== Rattus norvegicus Pdcd10 (Programmed cell death protein 10) ==

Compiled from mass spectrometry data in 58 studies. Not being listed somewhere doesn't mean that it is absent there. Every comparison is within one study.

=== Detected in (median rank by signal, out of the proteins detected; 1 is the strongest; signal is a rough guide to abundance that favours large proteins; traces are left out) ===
  kidney tubules [no. 910 of 5900 (1 study)]
  glomerulus [no. 950 of 6200 (1 study)]
  spermatocytes [no. 840 of 4300 (1 study)]
  spermatids [no. 830 of 4200 (1 study)]
  Sertoli cells [no. 860 of 4400 (1 study)]
  lung [no. 960 of 5100 (3 studies, 940 to 1000)]
  INS-1E cells [no. 1500 of 10000 (1 study)]
  cerebellum molecular layer [no. 1100 of 5100 (1 study)]
  cerebellar white matter [no. 1100 of 4900 (1 study)]
  heart primordium [no. 1500 of 7200 (1 study)]
  atrial cardiomyocytes [no. 1200 of 4400 (1 study)]
  NR8383 cells [no. 1500 of 6000 (1 study)]
  primitive heart tube [no. 1600 of 7100 (1 study)]
  RCS cells [no. 1100 of 3400 (1 study)]
  hippocampus [no. 1700 of 6400 (4 studies, 1500 to 1900)]
  spleen [no. 1100 of 2600 (1 study)]
  skeletal muscle [no. 1300 of 3400 (1 study)]
  PC12 cells [no. 1300 of 3600 (3 studies, 710 to 1600)]
  INS-1 832/13 cells [no. 1300 of 3200 (1 study)]
  kidney [no. 1400 of 4000 (6 studies, 1200 to 2400)]
  testis [no. 1300 of 3000 (4 studies, 1300 to 1600)]
  trigeminal ganglion [no. 1700 of 4800 (1 study)]
  frontal cortex [no. 1900 of 5800 (2 studies, 1300 to 2500)]
  urine [no. 1200 of 1900 (1 study)]
  cerebral cortex [no. 1700 of 3900 (1 study)]
  lateral septum [no. 1700 of 3800 (1 study)]
  spinal cord [no. 2100 of 5500 (4 studies, 1000 to 3300)]
  brain [no. 1600 of 3300 (5 studies, 1300 to 1800)]
  cultured neuronal cells [no. 2300 of 6300 (1 study)]
  cardiomyocytes [no. 2000 of 4700 (2 studies, 1100 to 3000)]
  medial amygdala [no. 2000 of 4500 (1 study)]
  R28 cells [no. 2000 of 4200 (1 study)]
  bone marrow mesenchymal stromal cells [no. 2700 of 7300 (1 study)]
  prostate [no. 2000 of 3900 (1 study)]
  neurointermediate lobe of pituitary [no. 2900 of 7400 (2 studies, 2600 to 3200)]
  INS-1 cells [no. 2400 of 5000 (1 study)]
  neocortex [no. 2000 of 3300 (1 study)]
  heart left ventricle [no. 2200 of 3900 (1 study)]
  heart [no. 2500 of 4500 (6 studies, 1900 to 4000)]
  thymus [no. 2300 of 3800 (1 study)]
  liver [no. 2500 of 4300 (4 studies, 2100 to 2700)]
  left ventricle [no. 2800 of 5400 (1 study)]
  right ventricle [no. 2900 of 5300 (1 study)]
  astrocytes [no. 2500 of 3700 (1 study)]
  right atrium [no. 3100 of 5700 (1 study)]
  left atrium [no. 3200 of 5600 (1 study)]

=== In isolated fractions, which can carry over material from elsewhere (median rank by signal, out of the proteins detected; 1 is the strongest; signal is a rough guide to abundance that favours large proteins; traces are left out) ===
  INS-1E cells, cytoplasm [no. 770 of 6800 (1 study)]

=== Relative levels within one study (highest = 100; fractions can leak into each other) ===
  lung 100, spleen 77, brain 68, testis 64, down to skeletal muscle 20
  fractions of INS-1E cells: cytoplasm 100, whole 35, membranes 6, nucleus 4

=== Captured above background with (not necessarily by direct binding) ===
  AKAP2 immunoprecipitation vs control IgG [anti-AKAP2 immunoprecipitations from primary rat cardiac fibroblasts]: quantified only in AKAP2 IP (n=3)

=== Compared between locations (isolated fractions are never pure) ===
  defect callus with scaffold vs contralateral bone, diabetic rats, 21 days [femoral bone tissue of rats]: 1.4× lower (n=4)
  cytoplasm vs total lysate [Rattus norvegicus INS-1E cells]: 2.1× higher (n=3)
  membrane fraction vs total lysate [Rattus norvegicus INS-1E cells]: 7.4× lower (n=3)
  nucleus vs total lysate [Rattus norvegicus INS-1E cells]: 9.1× lower (n=3)
  liver vs brain [Rattus norvegicus]: 2.9× lower (n=8, technical repeats)
  testis vs liver, both fresh frozen [Rattus norvegicus]: 2.8× higher (n=4)